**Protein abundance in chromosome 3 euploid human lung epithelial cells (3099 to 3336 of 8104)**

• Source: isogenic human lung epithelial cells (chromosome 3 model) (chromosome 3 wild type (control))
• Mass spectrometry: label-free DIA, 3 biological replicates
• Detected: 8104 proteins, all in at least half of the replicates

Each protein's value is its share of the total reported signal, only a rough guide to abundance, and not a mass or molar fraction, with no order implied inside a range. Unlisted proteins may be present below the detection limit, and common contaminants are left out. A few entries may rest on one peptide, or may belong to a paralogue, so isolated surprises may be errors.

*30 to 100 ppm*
gene	accession	protein
AAGAB	Q6PD74	Alpha- and gamma-adaptin-binding protein p34
ADAM10	O14672	Disintegrin and metalloproteinase domain-containing protein 10
AJUBA	Q96IF1	LIM domain-containing protein ajuba
AKAP1	Q92667	A-kinase anchor protein 1, mitochondrial
ALG2	Q9H553	Alpha-1,3/1,6-mannosyltransferase ALG2
ANAPC1	Q9H1A4	Anaphase-promoting complex subunit 1
ANKLE2	Q86XL3	Ankyrin repeat and LEM domain-containing protein 2
AP1G2	O75843	AP-1 complex subunit gamma-like 2
ARGLU1	Q9NWB6	Arginine and glutamate-rich protein 1
ARHGEF7	Q14155	Rho guanine nucleotide exchange factor 7
ARSA	P15289	Arylsulfatase A
ASMTL	O95671	Probable bifunctional dTTP/UTP pyrophosphatase/methyltransferase protein
ATG16L1	Q676U5	Autophagy-related protein 16-1
ATP11C	Q8NB49	Phospholipid-transporting ATPase IG
ATP6AP1	Q15904	V-type proton ATPase subunit S1
ATXN2	Q99700	Ataxin-2
AURKA	O14965	Aurora kinase A
B2M	P61769	Beta-2-microglobulin
BABAM2	Q9NXR7	BRISC and BRCA1-A complex member 2
BAIAP2L1	Q9UHR4	BAR/IMD domain-containing adapter protein 2-like 1
BCL2L1	Q07817	Bcl-2-like protein 1
C11orf68	Q9H3H3	UPF0696 protein C11orf68
CAVIN3	Q969G5	Caveolae-associated protein 3
CCDC43	Q96MW1	Coiled-coil domain-containing protein 43
CCDC50	Q8IVM0	Coiled-coil domain-containing protein 50
CD46	P15529	Membrane cofactor protein
CDC16	Q13042	Cell division cycle protein 16 homolog
CDIPT	O14735	CDP-diacylglycerol--inositol 3-phosphatidyltransferase
CHCHD5	Q9BSY4	Coiled-coil-helix-coiled-coil-helix domain-containing protein 5
CHID1	Q9BWS9	Chitinase domain-containing protein 1
COMMD10	Q9Y6G5	COMM domain-containing protein 10
COMMD4	Q9H0A8	COMM domain-containing protein 4
COX20	Q5RI15	Cytochrome c oxidase assembly protein COX20, mitochondrial
CPAP	Q9HC77	Centrosomal P4.1-associated protein
CPPED1	Q9BRF8	Serine/threonine-protein phosphatase CPPED1
CTSZ	Q9UBR2	Cathepsin Z
CUX1	P39880	Homeobox protein cut-like 1
CWC22	Q9HCG8	Pre-mRNA-splicing factor CWC22 homolog
DDRGK1	Q96HY6	DDRGK domain-containing protein 1
DDX55	Q8NHQ9	ATP-dependent RNA helicase DDX55
DHRS1	Q96LJ7	Dehydrogenase/reductase SDR family member 1
DHTKD1	Q96HY7	2-oxoadipate dehydrogenase complex component E1
DIP2B	Q9P265	Disco-interacting protein 2 homolog B
DMD	P11532	Dystrophin
DNAJC10	Q8IXB1	DnaJ homolog subfamily C member 10
DNAJC19	Q96DA6	Mitochondrial import inner membrane translocase subunit TIM14
DNPH1	O43598	5-hydroxymethyl-dUMP N-hydrolase
DPCD	Q9BVM2	Protein DPCD
DPH1	Q9BZG8	2-(3-amino-3-carboxypropyl)histidine synthase subunit 1
DPP9	Q86TI2	Dipeptidyl peptidase 9
DVL2	O14641	Segment polarity protein dishevelled homolog DVL-2
DYNLT1	P63172	Dynein light chain Tctex-type 1
ERGIC3	Q9Y282	Endoplasmic reticulum-Golgi intermediate compartment protein 3
ESRP2	Q9H6T0	Epithelial splicing regulatory protein 2
EXOC7	Q9UPT5	Exocyst complex component 7
FASTKD2	Q9NYY8	FAST kinase domain-containing protein 2, mitochondrial
FBLIM1	Q8WUP2	Filamin-binding LIM protein 1
FBXO2	Q9UK22	F-box only protein 2
FCF1	Q9Y324	rRNA-processing protein FCF1 homolog
FECH	P22830	Ferrochelatase, mitochondrial
FHL1	Q13642	Four and a half LIM domains protein 1
GALK2	Q01415	N-acetylgalactosamine kinase
GATB	O75879	Glutamyl-tRNA(Gln) amidotransferase subunit B, mitochondrial
GCA	P28676	Grancalcin
GCDH	Q92947	Glutaryl-CoA dehydrogenase, mitochondrial
GID8	Q9NWU2	Glucose-induced degradation protein 8 homolog
GIT1	Q9Y2X7	ARF GTPase-activating protein GIT1
GLUL	P15104	Glutamine synthetase
GOLGA4	Q13439	Golgin subfamily A member 4
GOSR1	O95249	Golgi SNAP receptor complex member 1
GTF3C1	Q12789	General transcription factor 3C polypeptide 1
GTPBP1	O00178	GTP-binding protein 1
HARS2	P49590	Histidine--tRNA ligase, mitochondrial
HELLS	Q9NRZ9	Lymphoid-specific helicase
HRAS	P01112	GTPase HRas
HTATSF1	O43719	17S U2 SnRNP complex component HTATSF1
IAH1	Q2TAA2	Isoamyl acetate-hydrolyzing esterase 1 homolog
IL1RN	P18510	Interleukin-1 receptor antagonist protein
INS-IGF2	F8WCM5	Insulin, isoform 2
INTS3	Q68E01	Integrator complex subunit 3
JUNB	P17275	Transcription factor JunB
KIF13B	Q9NQT8	Kinesin-like protein KIF13B
KIF20A	O95235	Kinesin-like protein KIF20A
KMT2B	Q9UMN6	Histone-lysine N-methyltransferase 2B
KRI1	Q8N9T8	Protein KRI1 homolog
KYAT3	Q6YP21	Kynurenine--oxoglutarate transaminase 3
LAMB3	Q13751	Laminin subunit beta-3
LIG1	P18858	DNA ligase 1
LIG3	P49916	DNA ligase 3
LPAR1	Q92633	Lysophosphatidic acid receptor 1
LUZP1	Q86V48	Leucine zipper protein 1
MAD1L1	Q9Y6D9	Mitotic spindle assembly checkpoint protein MAD1
MADD	Q8WXG6	MAP kinase-activating death domain protein
MAP3K20	Q9NYL2	Mitogen-activated protein kinase kinase kinase 20
MAPK3	P27361	Mitogen-activated protein kinase 3
MBD2	Q9UBB5	Methyl-CpG-binding domain protein 2
MFN2	O95140	Mitofusin-2
MLLT1	Q03111	Protein ENL
MPI	P34949	Mannose-6-phosphate isomerase
MRPL28	Q13084	Large ribosomal subunit protein bL28m
MRPL44	Q9H9J2	Large ribosomal subunit protein mL44
MRPL48	Q96GC5	Large ribosomal subunit protein mL48
MRPL54	Q6P161	Large ribosomal subunit protein mL54
MRPS12	O15235	Small ribosomal subunit protein uS12m
MT2A	P02795	Metallothionein-2
MTX3	Q5HYI7	Metaxin-3
MVB12A	Q96EY5	Multivesicular body subunit 12A
NCDN	Q9UBB6	Neurochondrin
NCEH1	Q6PIU2	Neutral cholesterol ester hydrolase 1
NCK1	P16333	SH2/SH3 adapter protein NCK1
NDUFA10	O95299	NADH dehydrogenase [ubiquinone] 1 alpha subcomplex subunit 10, mitochondrial
NDUFA11	Q86Y39	NADH dehydrogenase [ubiquinone] 1 alpha subcomplex subunit 11
NDUFA12	Q9UI09	NADH dehydrogenase [ubiquinone] 1 alpha subcomplex subunit 12
NECAP2	Q9NVZ3	Adaptin ear-binding coat-associated protein 2
NEK9	Q8TD19	Serine/threonine-protein kinase Nek9
NMNAT1	Q9HAN9	Nicotinamide/nicotinic acid mononucleotide adenylyltransferase 1
NOTCH4	Q99466	Neurogenic locus notch homolog protein 4
NRBP1	Q9UHY1	Nuclear receptor-binding protein
NRM	Q8IXM6	Nurim
NUB1	Q9Y5A7	NEDD8 ultimate buster 1
NUDCD3	Q8IVD9	NudC domain-containing protein 3
NUP58	Q9BVL2	Nucleoporin p58/p45
ORC2	Q13416	Origin recognition complex subunit 2
OSBPL9	Q96SU4	Oxysterol-binding protein-related protein 9
PAAF1	Q9BRP4	Proteasomal ATPase-associated factor 1
PALM2AKAP2	Q9Y2D5	PALM2-AKAP2 fusion protein
PALS2	Q9NZW5	Protein PALS2
PARG	Q86W56	Poly(ADP-ribose) glycohydrolase
PARP9	Q8IXQ6	Protein mono-ADP-ribosyltransferase PARP9
PAWR	Q96IZ0	PRKC apoptosis WT1 regulator protein
PCBD2	Q9H0N5	Pterin-4-alpha-carbinolamine dehydratase 2
PCYT2	Q99447	Ethanolamine-phosphate cytidylyltransferase
PEX14	O75381	Peroxisomal membrane protein PEX14
PGGT1B	P53609	Geranylgeranyl transferase type-1 subunit beta
PHF6	Q8IWS0	PHD finger protein 6
PIEZO1	Q92508	Piezo-type mechanosensitive ion channel component 1
PIH1D1	Q9NWS0	PIH1 domain-containing protein 1
PIK3C2A	O00443	Phosphatidylinositol 4-phosphate 3-kinase C2 domain-containing subunit alpha
PIK3R4	Q99570	Phosphoinositide 3-kinase regulatory subunit 4
PITPNA	Q00169	Phosphatidylinositol transfer protein alpha isoform
PLOD2	O00469	Procollagen-lysine,2-oxoglutarate 5-dioxygenase 2
PLRG1	O43660	Pleiotropic regulator 1
PM20D2	Q8IYS1	Xaa-Arg dipeptidase
PNKD	Q8N490	Probable thioesterase PNKD
POLD1	P28340	DNA polymerase delta catalytic subunit
POLR2G	P62487	DNA-directed RNA polymerase II subunit RPB7
PPIL3	Q9H2H8	Peptidyl-prolyl cis-trans isomerase-like 3
PPP1R2	P41236	Protein phosphatase inhibitor 2
PREB	Q9HCU5	Guanine nucleotide-exchange factor SEC12
PROSER2	Q86WR7	Proline and serine-rich protein 2
PTBP2	Q9UKA9	Polypyrimidine tract-binding protein 2
PTP4A2	Q12974	Protein tyrosine phosphatase type IVA 2
PTRHD1	Q6GMV3	Putative peptidyl-tRNA hydrolase PTRHD1
PUDP	Q08623	Pseudouridine-5'-phosphatase
PUM1	Q14671	Pumilio homolog 1
PVR	P15151	Poliovirus receptor
QRICH1	Q2TAL8	Transcriptional regulator QRICH1
RAB25	P57735	Ras-related protein Rab-25
RAB34	Q9BZG1	Ras-related protein Rab-34
RAB8A	P61006	Ras-related protein Rab-8A
RAB9A	P51151	Ras-related protein Rab-9A
RABGGTB	P53611	Geranylgeranyl transferase type-2 subunit beta
RABIF	P47224	Guanine nucleotide exchange factor MSS4
RANBP9	Q96S59	Ran-binding protein 9
RAPGEF6	Q8TEU7	Rap guanine nucleotide exchange factor 6
RBMS1	P29558	RNA-binding motif, single-stranded-interacting protein 1
REXO4	Q9GZR2	RNA exonuclease 4
RIF1	Q5UIP0	Telomere-associated protein RIF1
RNF126	Q9BV68	E3 ubiquitin-protein ligase RNF126
RNF181	Q9P0P0	E3 ubiquitin-protein ligase RNF181
RPP25L	Q8N5L8	Ribonuclease P protein subunit p25-like protein
RRAGB	Q5VZM2	Ras-related GTP-binding protein B
RWDD1	Q9H446	RWD domain-containing protein 1
S100P	P25815	Protein S100-P
SAMD9	Q5K651	Sterile alpha motif domain-containing protein 9
SCAF1	Q9H7N4	Splicing factor, arginine/serine-rich 19
SCO2	O43819	Protein SCO2 homolog, mitochondrial
SDF2L1	Q9HCN8	Stromal cell-derived factor 2-like protein 1
SDSL	Q96GA7	Serine dehydratase-like
SELENOS	Q9BQE4	Selenoprotein S
SELENOT	P62341	Thioredoxin reductase-like selenoprotein T
SERPINB2	P05120	Plasminogen activator inhibitor 2
SETD3	Q86TU7	Actin-histidine N-methyltransferase
SFSWAP	Q12872	Splicing factor, suppressor of white-apricot homolog
SH3BGRL	O75368	Adapter SH3BGRL
SHPK	Q9UHJ6	Sedoheptulokinase
SLC26A2	P50443	Sulfate transporter
SLC4A1AP	Q9BWU0	Kanadaptin
SLIT1	O75093	Slit homolog 1 protein
SLTM	Q9NWH9	SAFB-like transcription modulator
SLX9	Q9NSI2	Ribosome biogenesis protein SLX9 homolog
SMPD4	Q9NXE4	Sphingomyelin phosphodiesterase 4
SNAP23	O00161	Synaptosomal-associated protein 23
SPATS2L	Q9NUQ6	SPATS2-like protein
SPNS1	Q9H2V7	Protein spinster homolog 1
SSU72	Q9NP77	RNA polymerase II subunit A C-terminal domain phosphatase SSU72
STAG1	Q8WVM7	Cohesin subunit SA-1
STAG2	Q8N3U4	Cohesin subunit SA-2
STAM	Q92783	Signal transducing adapter molecule 1
SUN1	O94901	SUN domain-containing protein 1
SURF2	Q15527	Surfeit locus protein 2
SYVN1	Q86TM6	E3 ubiquitin-protein ligase synoviolin
TBCE	Q15813	Tubulin-specific chaperone E
TBL1XR1	Q9BZK7	F-box-like/WD repeat-containing protein TBL1XR1
TIMM17B	O60830	Mitochondrial import inner membrane translocase subunit Tim17-B
TIMM22	Q9Y584	Mitochondrial import inner membrane translocase subunit Tim22
TMEM123	Q8N131	Porimin
TNS3	Q68CZ2	Tensin-3
TOM1	O60784	Target of Myb1 membrane trafficking protein
TOR1A	O14656	Torsin-1A
TP53BP1	Q12888	TP53-binding protein 1
TPD52L1	Q16890	Tumor protein D53
TRAPPC2L	Q9UL33	Trafficking protein particle complex subunit 2-like protein
TRIOBP	Q9H2D6	TRIO and F-actin-binding protein
TRIP10	Q15642	Cdc42-interacting protein 4
TSSC4	Q9Y5U2	U5 small nuclear ribonucleoprotein TSSC4
TTC4	O95801	Tetratricopeptide repeat protein 4
UBE2G2	P60604	Ubiquitin-conjugating enzyme E2 G2
UBE2H	P62256	Ubiquitin-conjugating enzyme E2 H
UBE2T	Q9NPD8	Ubiquitin-conjugating enzyme E2 T
UBR2	Q8IWV8	E3 ubiquitin-protein ligase UBR2
UBTD2	Q8WUN7	Ubiquitin domain-containing protein 2
UQCC3	Q6UW78	Ubiquinol-cytochrome-c reductase complex assembly factor 3
URB1	O60287	Nucleolar pre-ribosomal-associated protein 1
VAMP3	Q15836	Vesicle-associated membrane protein 3
VCPIP1	Q96JH7	Deubiquitinating protein VCPIP1
VMP1	Q96GC9	Vacuole membrane protein 1
VPS52	Q8N1B4	Vacuolar protein sorting-associated protein 52 homolog
WASHC5	Q12768	WASH complex subunit 5
WDFY1	Q8IWB7	WD repeat and FYVE domain-containing protein 1
WDHD1	O75717	WD repeat and HMG-box DNA-binding protein 1
WDR4	P57081	tRNA (guanine-N(7)-)-methyltransferase non-catalytic subunit WDR4
WDR73	Q6P4I2	Integrator complex assembly factor WDR73
WNK1	Q9H4A3	Serine/threonine-protein kinase WNK1
WTAP	Q15007	Pre-mRNA-splicing regulator WTAP
YIPF5	Q969M3	Protein YIPF5
ZNF346	Q9UL40	Zinc finger protein 346
ZNF638	Q14966	Zinc finger protein 638